# Plasmodium falciparum PF3D7_0306400 (Glycerol-3-phosphate dehydrogenase)

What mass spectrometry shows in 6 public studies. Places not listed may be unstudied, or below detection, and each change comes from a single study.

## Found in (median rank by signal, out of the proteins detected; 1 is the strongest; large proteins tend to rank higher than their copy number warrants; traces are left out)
stage V gametocytes  rank 150 of 2300 (1 study)
gametocytes  rank 380 of 4300 (1 study)
cultured cells  rank 660 of 3800 (2 studies, 570 to 760)
cultured cells (Plasmodium falciparum with Homo sapiens)  rank 640 of 2500 (1 study)
asexual blood stage (Plasmodium falciparum with Homo sapiens)  rank 1200 of 5900 (1 study)

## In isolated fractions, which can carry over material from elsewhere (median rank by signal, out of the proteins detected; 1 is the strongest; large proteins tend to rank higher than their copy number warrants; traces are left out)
gametocytes, 35-45% sucrose fraction  rank 12 of 1700 (1 study)
gametocytes, 45-60% sucrose fraction  rank 20 of 1700 (1 study)
gametocytes, 25-35% sucrose fraction  rank 84 of 1600 (1 study)

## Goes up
DPL deletion vs wild type, day 6 — Plasmodium falciparum IGP2 gametocytes in cultured human red blood cells — 1.6x (n=4)

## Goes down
GID2 knockout vs wild type — Plasmodium falciparum parasites in cultured human red blood cells, whole cell lysate — 1.5x (n=5)